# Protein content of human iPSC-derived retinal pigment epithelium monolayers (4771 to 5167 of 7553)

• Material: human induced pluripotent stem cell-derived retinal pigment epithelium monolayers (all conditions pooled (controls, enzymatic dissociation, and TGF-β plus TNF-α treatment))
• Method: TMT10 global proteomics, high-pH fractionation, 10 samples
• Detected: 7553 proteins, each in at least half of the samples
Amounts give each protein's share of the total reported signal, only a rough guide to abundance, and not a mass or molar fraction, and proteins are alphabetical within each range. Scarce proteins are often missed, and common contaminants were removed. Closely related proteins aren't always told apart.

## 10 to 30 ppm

| gene | description |
| --- | --- |
| ABCD1 | ATP-binding cassette sub-family D member 1 |
| ACADS | Short-chain specific acyl-CoA dehydrogenase, mitochondrial |
| ACOX3 | Peroxisomal acyl-coenzyme A oxidase 3 |
| ADAM15 | Disintegrin and metalloproteinase domain-containing protein 15 |
| ADAMTS1 | A disintegrin and metalloproteinase with thrombospondin motifs 1 |
| AGPAT5 | 1-acyl-sn-glycerol-3-phosphate acyltransferase epsilon |
| AIDA | Axin interactor, dorsalization-associated protein |
| AKAP11 | A-kinase anchor protein 11 |
| AKR1C3 | Aldo-keto reductase family 1 member C3 |
| AMACR | Alpha-methylacyl-CoA racemase |
| AMDHD2 | N-acetylglucosamine-6-phosphate deacetylase |
| ANAPC5 | Anaphase-promoting complex subunit 5 |
| ANKRD13A | Ankyrin repeat domain-containing protein 13A |
| AP1AR | AP-1 complex-associated regulatory protein |
| ARHGAP28 | Rho GTPase-activating protein 28 |
| ARHGEF2 | Rho guanine nucleotide exchange factor 2 |
| ASCC1 | Activating signal cointegrator 1 complex subunit 1 |
| ASXL2 | Putative Polycomb group protein ASXL2 |
| ATL1 | Atlastin-1 |
| ATP5F1EP2/ATP5F1E | ATP synthase subunit epsilon-like protein, mitochondrial |
| ATP9A | Probable phospholipid-transporting ATPase IIA |
| ATR | Serine/threonine-protein kinase ATR |
| ATRIP | ATR-interacting protein |
| ATXN3 | Ataxin-3 |
| ATXN7L3B | Ataxin-7-like protein 3B |
| B3GLCT | Beta-1,3-glucosyltransferase |
| BBS1 | BBSome complex member BBS1 |
| BBS2 | BBSome complex member BBS2 |
| BBS4 | BBSome complex member BBS4 |
| BHLHE40/BHLHE41 | Class E basic helix-loop-helix protein 40 |
| BICD1 | Protein bicaudal D homolog 1 |
| BICRA | BRD4-interacting chromatin-remodeling complex-associated protein |
| BID | BH3-interacting domain death agonist |
| BLTP2 | Bridge-like lipid transfer protein family member 2 |
| BNIP1 | Vesicle transport protein SEC20 |
| BNIP3 | BCL2/adenovirus E1B 19 kDa protein-interacting protein 3 |
| BORCS5 | BLOC-1-related complex subunit 5 |
| BRAT1 | Integrator complex assembly factor BRAT1 |
| BRPF1 | Peregrin |
| BSDC1 | BSD domain-containing protein 1 |
| C12orf57 | Protein C10 |
| C2orf49 | Ashwin |
| CAMLG | Guided entry of tail-anchored proteins factor CAMLG |
| CAPN5 | Calpain-5 |
| CAPN7 | Calpain-7 |
| CASP6 | Caspase-6 |
| CCNH | Cyclin-H |
| CCNT1 | Cyclin-T1 |
| CCPG1 | Cell cycle progression protein 1 |
| CCT6B | T-complex protein 1 subunit zeta-2 |
| CD82 | CD82 antigen |
| CDK1 | Cyclin-dependent kinase 1 |
| CDK9 | Cyclin-dependent kinase 9 |
| CELSR2 | Cadherin EGF LAG seven-pass G-type receptor 2 |
| CERS6 | Ceramide synthase 6 |
| CETN3 | Centrin-3 |
| CFAP20 | Cilia- and flagella-associated protein 20 |
| CHADL | Chondroadherin-like protein |
| CHKA | Choline kinase alpha |
| CLSTN3 | Calsyntenin-3 |
| CMSS1 | Protein CMSS1 |
| CNOT10 | CCR4-NOT transcription complex subunit 10 |
| CNOT4 | CCR4-NOT transcription complex subunit 4 |
| CNOT7 | CCR4-NOT transcription complex subunit 7 |
| COA4 | Cytochrome c oxidase assembly factor 4 homolog, mitochondrial |
| COL6A2 | Collagen alpha-2(VI) chain |
| COLGALT2 | Procollagen galactosyltransferase 2 |
| COMMD2 | COMM domain-containing protein 2 |
| COMMD3 | COMM domain-containing protein 3 |
| COMMD6 | COMM domain-containing protein 6 |
| COPS8 | COP9 signalosome complex subunit 8 |
| CRYBB2 | Beta-crystallin B2 |
| CRYM | Ketimine reductase mu-crystallin |
| CSDC2 | Cold shock domain-containing protein C2 |
| CUL7 | Cullin-7 |
| CWF19L2 | CWF19-like protein 2 |
| CXorf38 | Uncharacterized protein CXorf38 |
| DACH1 | Dachshund homolog 1 |
| DCBLD2 | Discoidin, CUB and LCCL domain-containing protein 2 |
| DCLK2 | Serine/threonine-protein kinase DCLK2 |
| DCP1B | mRNA-decapping enzyme 1B |
| DDRGK1 | DDRGK domain-containing protein 1 |
| DECR2 | Peroxisomal 2,4-dienoyl-CoA reductase [(3E)-enoyl-CoA-producing] |
| DENND2A | DENN domain-containing protein 2A |
| DHRSX | Polyprenol dehydrogenase |
| DKK3 | Dickkopf-related protein 3 |
| DNAAF10 | Dynein axonemal assembly factor 10 |
| DNAJC16 | DnaJ homolog subfamily C member 16 |
| DNAJC25 | DnaJ homolog subfamily C member 25 |
| DOCK4 | Dedicator of cytokinesis protein 4 |
| DOCK9 | Dedicator of cytokinesis protein 9 |
| DOHH | Deoxyhypusine hydroxylase |
| DPCD | Protein DPCD |
| DUS2 | tRNA-dihydrouridine(20) synthase [NAD(P)+]-like |
| DVL2 | Segment polarity protein dishevelled homolog DVL-2 |
| DYM | Dymeclin |
| DYNLT1 | Dynein light chain Tctex-type 1 |
| DYNLT3 | Dynein light chain Tctex-type 3 |
| ECD | Protein ecdysoneless homolog |
| EED | Polycomb protein EED |
| EIF1AD | Probable RNA-binding protein EIF1AD |
| EIF4E2 | Eukaryotic translation initiation factor 4E type 2 |
| EIF4EBP3 | Eukaryotic translation initiation factor 4E-binding protein 3 |
| EMG1 | Ribosomal RNA small subunit methyltransferase NEP1 |
| EP400 | E1A-binding protein p400 |
| ERCC5 | DNA excision repair protein ERCC-5 |
| ERGIC3 | Endoplasmic reticulum-Golgi intermediate compartment protein 3 |
| ESS2 | Splicing factor ESS-2 homolog |
| EXOSC2 | Exosome complex component RRP4 |
| EXPH5 | Exophilin-5 |
| FAAH | Fatty-acid amide hydrolase 1 |
| FAM161A | Protein FAM161A |
| FAM193A | Protein FAM193A |
| FAM83B | Protein FAM83B |
| FBXL2 | F-box/LRR-repeat protein 2 |
| FCGRT | IgG receptor FcRn large subunit p51 |
| FERRY3 | Ferry endosomal RAB5 effector complex subunit 3 |
| FGF2 | Fibroblast growth factor 2 |
| FHIT | Bis(5'-adenosyl)-triphosphatase |
| FIBP | Acidic fibroblast growth factor intracellular-binding protein |
| FPGT | Fucose-1-phosphate guanylyltransferase |
| FRMD4A | FERM domain-containing protein 4A |
| FRMD5 | FERM domain-containing protein 5 |
| FSIP2 | Fibrous sheath-interacting protein 2 |
| FXN | Frataxin, mitochondrial |
| FZD6 | Frizzled-6 |
| GABARAP | Gamma-aminobutyric acid receptor-associated protein |
| GABPB1 | GA-binding protein subunit beta-1 |
| GALNT7 | N-acetylgalactosaminyltransferase 7 |
| GAS2 | Growth arrest-specific protein 2 |
| GDF11 | Growth/differentiation factor 11 |
| GEM | GTP-binding protein GEM |
| GLE1 | mRNA export factor GLE1 |
| GMPR | GMP reductase 1 |
| GNE | Bifunctional UDP-N-acetylglucosamine 2-epimerase/N-acetylmannosamine kinase |
| GNG5 | Guanine nucleotide-binding protein G(I)/G(S)/G(O) subunit gamma-5 |
| GOSR2 | Golgi SNAP receptor complex member 2 |
| GRK2 | Beta-adrenergic receptor kinase 1 |
| GSKIP | GSK3B-interacting protein |
| GSTZ1 | Maleylacetoacetate isomerase |
| GTF2A2 | Transcription initiation factor IIA subunit 2 |
| HAX1 | HCLS1-associated protein X-1 |
| HHATL | Protein-cysteine N-palmitoyltransferase HHAT-like protein |
| HIRA | Protein HIRA |
| HMGN2 | Non-histone chromosomal protein HMG-17 |
| HMGXB4 | HMG domain-containing protein 4 |
| HSP90AB4P | Putative heat shock protein HSP 90-beta 4 |
| IBTK | Inhibitor of Bruton tyrosine kinase |
| ICE1 | Little elongation complex subunit 1 |
| IFT81 | Intraflagellar transport protein 81 homolog |
| INPP4B | Inositol polyphosphate 4-phosphatase type II |
| INPP5E | Phosphatidylinositol polyphosphate 5-phosphatase type IV |
| IPO13 | Importin-13 |
| ITPK1 | Inositol-tetrakisphosphate 1-kinase |
| JMY | Junction-mediating and -regulatory protein |
| KANSL1 | KAT8 regulatory NSL complex subunit 1 |
| KDM4B | Lysine-specific demethylase 4B |
| KIAA0930 | Uncharacterized protein KIAA0930 |
| KLF3 | Krueppel-like factor 3 |
| KLHL3 | Kelch-like protein 3 |
| LAMTOR4 | Ragulator complex protein LAMTOR4 |
| LBH | Protein LBH |
| LCLAT1 | Lysocardiolipin acyltransferase 1 |
| LETMD1 | LETM1 domain-containing protein 1 |
| LLGL2 | LLGL scribble cell polarity complex component 2 |
| LRP8 | Low-density lipoprotein receptor-related protein 8 |
| LSAMP | Limbic system-associated membrane protein |
| LTBP2 | Latent-transforming growth factor beta-binding protein 2 |
| MACO1 | Macoilin |
| MAGED1 | Melanoma-associated antigen D1 |
| MAN1B1 | Endoplasmic reticulum mannosyl-oligosaccharide 1,2-alpha-mannosidase |
| MAPK10 | Mitogen-activated protein kinase 10 |
| MAPK7 | Mitogen-activated protein kinase 7 |
| MAU2 | MAU2 chromatid cohesion factor homolog |
| MB | Myoglobin |
| MBLAC2 | Acyl-coenzyme A thioesterase MBLAC2 |
| MBP | Myelin basic protein |
| MCEE | Methylmalonyl-CoA epimerase, mitochondrial |
| MED12 | Mediator of RNA polymerase II transcription subunit 12 |
| MED16 | Mediator of RNA polymerase II transcription subunit 16 |
| MED4 | Mediator of RNA polymerase II transcription subunit 4 |
| MEGF9 | Multiple epidermal growth factor-like domains protein 9 |
| MGA | MAX gene-associated protein |
| MGLL | Monoglyceride lipase |
| MICU2 | Calcium uptake protein 2, mitochondrial |
| MINDY3 | Ubiquitin carboxyl-terminal hydrolase MINDY-3 |
| MINPP1 | Multiple inositol polyphosphate phosphatase 1 |
| MON1A | Vacuolar fusion protein MON1 homolog A |
| MPC1 | Mitochondrial pyruvate carrier 1 |
| MPC2 | Mitochondrial pyruvate carrier 2 |
| MRFAP1 | MORF4 family-associated protein 1 |
| MRPL2 | Large ribosomal subunit protein uL2m |
| MRPS18B | Small ribosomal subunit protein mS40 |
| MRPS26 | Small ribosomal subunit protein mS26 |
| MRPS9 | Small ribosomal subunit protein uS9m |
| MSH3 | DNA mismatch repair protein Msh3 |
| MSL1 | Male-specific lethal 1 homolog |
| MTMR6 | Phosphatidylinositol-3,5-bisphosphate 3-phosphatase MTMR6 |
| MTSS1 | Protein MTSS 1 |
| NAB1 | NGFI-A-binding protein 1 |
| NACC1 | Nucleus accumbens-associated protein 1 |
| NAV2 | Neuron navigator 2 |
| NCS1 | Neuronal calcium sensor 1 |
| NDUFA6 | NADH dehydrogenase [ubiquinone] 1 alpha subcomplex subunit 6 |
| NDUFB7 | NADH dehydrogenase [ubiquinone] 1 beta subcomplex subunit 7 |
| NEDD4 | E3 ubiquitin-protein ligase NEDD4 |
| NFIA | Nuclear factor 1 A-type |
| NFKBIE | NF-kappa-B inhibitor epsilon |
| NHLRC3 | NHL repeat-containing protein 3 |
| NLE1 | Notchless protein homolog 1 |
| NME7 | Nucleoside diphosphate kinase homolog 7 |
| NOB1 | RNA-binding protein NOB1 |
| NR2C2 | Nuclear receptor subfamily 2 group C member 2 |
| NR2F1 | COUP transcription factor 1 |
| NRBF2 | Nuclear receptor-binding factor 2 |
| NRF1 | Nuclear respiratory factor 1 |
| NRIP1 | Nuclear receptor-interacting protein 1 |
| NSRP1 | Nuclear speckle splicing regulatory protein 1 |
| NT5C3A | Cytosolic 5'-nucleotidase 3A |
| NUBP2 | Cytosolic Fe-S cluster assembly factor NUBP2 |
| NUDT14 | Uridine diphosphate glucose pyrophosphatase NUDT14 |
| NVL | Nuclear valosin-containing protein-like |
| ODF2 | Outer dense fiber protein 2 |
| OTUD5 | OTU domain-containing protein 5 |
| P2RX4 | P2X purinoceptor 4 |
| PAPOLG | Poly(A) polymerase gamma |
| PARS2 | Probable proline--tRNA ligase, mitochondrial |
| PBX1 | Pre-B-cell leukemia transcription factor 1 |
| PCBD2 | Pterin-4-alpha-carbinolamine dehydratase 2 |
| PCOLCE2 | Procollagen C-endopeptidase enhancer 2 |
| PDCL | Phosducin-like protein |
| PDK2 | [Pyruvate dehydrogenase (acetyl-transferring)] kinase isozyme 2, mitochondrial |
| PDZRN3 | E3 ubiquitin-protein ligase PDZRN3 |
| PHF12 | PHD finger protein 12 |
| PHF20L1 | PHD finger protein 20-like protein 1 |
| PHKA1 | Phosphorylase b kinase regulatory subunit alpha, skeletal muscle isoform |
| PIEZO1 | Piezo-type mechanosensitive ion channel component 1 |
| PIGO | GPI ethanolamine phosphate transferase 3, catalytic subunit |
| PJA1 | E3 ubiquitin-protein ligase Praja-1 |
| PJA2 | E3 ubiquitin-protein ligase Praja-2 |
| PLA2G15 | Lysosomal phospholipase A and acyltransferase |
| PLCD3 | 1-phosphatidylinositol 4,5-bisphosphate phosphodiesterase delta-3 |
| PLCL1 | Inactive phospholipase C-like protein 1 |
| PLD1 | Phospholipase D1 |
| PLEKHB2 | Pleckstrin homology domain-containing family B member 2 |
| PNO1 | RNA-binding protein PNO1 |
| POC5 | Centrosomal protein POC5 |
| POLR1D | DNA-directed RNA polymerases I and III subunit RPAC2 |
| POLR1F | DNA-directed RNA polymerase I subunit RPA43 |
| POLR2I | DNA-directed RNA polymerase II subunit RPB9 |
| POLR3C | DNA-directed RNA polymerase III subunit RPC3 |
| PPP1R3D | Protein phosphatase 1 regulatory subunit 3D |
| PPP2R2D | Serine/threonine-protein phosphatase 2A 55 kDa regulatory subunit B delta isoform |
| PPP4R1 | Serine/threonine-protein phosphatase 4 regulatory subunit 1 |
| PRAF2 | PRA1 family protein 2 |
| PRMT2 | Protein arginine N-methyltransferase 2 |
| PRMT3 | Protein arginine N-methyltransferase 3 |
| PRODH | Proline dehydrogenase 1, mitochondrial |
| PRPF38A | Pre-mRNA-splicing factor 38A |
| PSEN1 | Presenilin-1 |
| PSMB9 | Proteasome subunit beta type-9 |
| PTPMT1 | Phosphatidylglycerophosphatase and protein-tyrosine phosphatase 1 |
| PTX3 | Pentraxin-related protein PTX3 |
| QSOX2 | Sulfhydryl oxidase 2 |
| RAB11FIP2 | Rab11 family-interacting protein 2 |
| RAB29 | Ras-related protein Rab-7L1 |
| RAB2B | Ras-related protein Rab-2B |
| RAB3A | Ras-related protein Rab-3A |
| RAB6D/RAB6C | Ras-related protein Rab-6D |
| RAB8B | Ras-related protein Rab-8B |
| RABAC1 | Prenylated Rab acceptor protein 1 |
| RAD54L2 | Helicase ARIP4 |
| RALB | Ras-related protein Ral-B |
| RANBP9 | Ran-binding protein 9 |
| RAPGEF1 | Rap guanine nucleotide exchange factor 1 |
| RBBP8 | DNA endonuclease RBBP8 |
| RBM45 | RNA-binding protein 45 |
| REEP3 | Receptor expression-enhancing protein 3 |
| REPIN1 | DNA-binding protein REPIN1 |
| REST | RE1-silencing transcription factor |
| RETREG2 | Reticulophagy regulator 2 |
| RETREG3 | Reticulophagy regulator 3 |
| RFT1 | Man(5)GlcNAc(2)-PP-dolichol translocation protein RFT1 |
| RGR | RPE-retinal G protein-coupled receptor |
| RHOC | Rho-related GTP-binding protein RhoC |
| RIOX1 | Ribosomal oxygenase 1 |
| RMND5A | E3 ubiquitin-protein transferase RMND5A |
| RNF169 | E3 ubiquitin-protein ligase RNF169 |
| RNF181 | E3 ubiquitin-protein ligase RNF181 |
| ROR2 | Tyrosine-protein kinase transmembrane receptor ROR2 |
| RRAGD | Ras-related GTP-binding protein D |
| RTF2 | Replication termination factor 2 |
| RTKN | Rhotekin |
| RYBP | RING1 and YY1-binding protein |
| S100A16 | Protein S100-A16 |
| S100B | Protein S100-B |
| SAMD4B | Protein Smaug homolog 2 |
| SBNO1 | Protein strawberry notch homolog 1 |
| SCARB1 | Scavenger receptor class B member 1 |
| SCD | Stearoyl-CoA desaturase |
| SCO2 | Protein SCO2 homolog, mitochondrial |
| SDSL | Serine dehydratase-like |
| SELENOH | Selenoprotein H |
| SEZ6L2 | Seizure 6-like protein 2 |
| SGCB | Beta-sarcoglycan |
| SGCD | Delta-sarcoglycan |
| SGPP1 | Sphingosine-1-phosphate phosphatase 1 |
| SH2B1 | SH2B adapter protein 1 |
| SHARPIN | Sharpin |
| SHB | SH2 domain-containing adapter protein B |
| SHOC2 | Leucine-rich repeat protein SHOC-2 |
| SIPA1L2 | Signal-induced proliferation-associated 1-like protein 2 |
| SLC16A7 | Monocarboxylate transporter 2 |
| SLC26A2 | Sulfate transporter |
| SLC38A1 | Sodium-coupled neutral amino acid symporter 1 |
| SLC39A11 | Zinc transporter ZIP11 |
| SLC46A1 | Proton-coupled folate transporter |
| SLC7A1 | High affinity cationic amino acid transporter 1 |
| SLC7A6OS | Probable RNA polymerase II nuclear localization protein SLC7A6OS |
| SLIRP | SRA stem-loop-interacting RNA-binding protein, mitochondrial |
| SMARCAD1 | SWI/SNF-related matrix-associated actin-dependent regulator of chromatin subfamily A containing DEAD/H box 1 |
| SMCR8 | Guanine nucleotide exchange protein SMCR8 |
| SNRPD1 | Small nuclear ribonucleoprotein Sm D1 |
| SNRPD3 | Small nuclear ribonucleoprotein Sm D3 |
| SNRPE | Small nuclear ribonucleoprotein E |
| SOD3 | Extracellular superoxide dismutase [Cu-Zn] |
| SPP1 | Osteopontin |
| SPRYD7 | SPRY domain-containing protein 7 |
| SRBD1 | S1 RNA-binding domain-containing protein 1 |
| SRFBP1 | Serum response factor-binding protein 1 |
| SRXN1 | Sulfiredoxin-1 |
| SSH1 | Protein phosphatase Slingshot homolog 1 |
| STAU2 | Double-stranded RNA-binding protein Staufen homolog 2 |
| STK10 | Serine/threonine-protein kinase 10 |
| STK38 | Serine/threonine-protein kinase 38 |
| STK4 | Serine/threonine-protein kinase 4 |
| STX17 | Syntaxin-17 |
| SYF2 | Pre-mRNA-splicing factor SYF2 |
| TANK | TRAF family member-associated NF-kappa-B activator |
| TBCC | Tubulin-specific chaperone C |
| TCF3 | Transcription factor E2-alpha |
| TDRD7 | Tudor domain-containing protein 7 |
| TDRKH | Tudor and KH domain-containing protein |
| TFE3 | Transcription factor E3 |
| TGFBI | Transforming growth factor-beta-induced protein ig-h3 |
| TIAM2 | Rho guanine nucleotide exchange factor TIAM2 |
| TIMM23/TIMM23B | Mitochondrial import inner membrane translocase subunit Tim23 |
| TMA7 | Translation machinery-associated protein 7 |
| TMEM175 | Endosomal/lysosomal proton channel TMEM175 |
| TMEM38A | Trimeric intracellular cation channel type A |
| TMEM47 | Transmembrane protein 47 |
| TMEM65 | Transmembrane protein 65 |
| TMEM9B | Transmembrane protein 9B |
| TMT1A | Thiol S-methyltransferase TMT1A |
| TMX2 | Thioredoxin-related transmembrane protein 2 |
| TP53 | Cellular tumor antigen p53 |
| TRAF6 | TNF receptor-associated factor 6 |
| TRAPPC2L | Trafficking protein particle complex subunit 2-like protein |
| TRERF1 | Transcriptional-regulating factor 1 |
| TRIM21 | E3 ubiquitin-protein ligase TRIM21 |
| TRIM22 | E3 ubiquitin-protein ligase TRIM22 |
| TRIM5 | Tripartite motif-containing protein 5 |
| TRIP4 | Activating signal cointegrator 1 |
| TRMT2A | tRNA (uracil-5-)-methyltransferase homolog A |
| TSHZ2 | Teashirt homolog 2 |
| TTC21B | Tetratricopeptide repeat protein 21B |
| TTPAL | Alpha-tocopherol transfer protein-like |
| UBAP2 | Ubiquitin-associated protein 2 |
| UBE2L6 | Ubiquitin/ISG15-conjugating enzyme E2 L6 |
| UBL5 | Ubiquitin-like protein 5 |
| UBR2 | E3 ubiquitin-protein ligase UBR2 |
| UGGT2 | UDP-glucose:glycoprotein glucosyltransferase 2 |
| UHRF2 | E3 ubiquitin-protein ligase UHRF2 |
| UQCC1 | Ubiquinol-cytochrome c reductase complex assembly factor 1 |
| UQCC2 | Ubiquinol-cytochrome c reductase complex assembly factor 2 |
| USP13 | Ubiquitin carboxyl-terminal hydrolase 13 |
| USP25 | Ubiquitin carboxyl-terminal hydrolase 25 |
| USP4 | Ubiquitin carboxyl-terminal hydrolase 4 |
| USP54 | Ubiquitin carboxyl-terminal hydrolase 54 |
| VPS13B | Intermembrane lipid transfer protein VPS13B |
| WBP1L | WW domain binding protein 1-like |
| WDCP | WD repeat and coiled-coil-containing protein |
| WDR6 | tRNA (34-2'-O)-methyltransferase regulator WDR6 |
| WDR73 | Integrator complex assembly factor WDR73 |
| WHRN | Whirlin |
| XPO6 | Exportin-6 |
| YRDC | Threonylcarbamoyl-AMP synthase |
| YTHDC2 | 3'-5' RNA helicase YTHDC2 |
| ZBTB21 | Zinc finger and BTB domain-containing protein 21 |
| ZFHX3 | Zinc finger homeobox protein 3 |
| ZHX3 | Zinc fingers and homeoboxes protein 3 |
| ZKSCAN8 | Zinc finger protein with KRAB and SCAN domains 8 |
| ZNF346 | Zinc finger protein 346 |
| ZNF384 | Zinc finger protein 384 |
| ZNF462 | Zinc finger protein 462 |
| ZNF512B | Zinc finger protein 512B |
| ZSWIM8 | Zinc finger SWIM domain-containing protein 8 |